== Hexb Beta-hexosaminidase, Mesocricetus auratus [A0A1U7Q3G6] ==

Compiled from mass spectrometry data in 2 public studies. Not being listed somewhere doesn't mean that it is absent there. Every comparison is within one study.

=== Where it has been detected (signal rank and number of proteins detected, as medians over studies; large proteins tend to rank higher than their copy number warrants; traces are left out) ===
- BHK-21 cells  rank 1100 of 7000 (1 study)
- inferior colliculus  rank 2300 of 5000 (1 study)

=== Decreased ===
- 4 °C cold exposure vs 37 °C, in hamster BHK-21 fibroblast cells: 1.7-fold (n=4)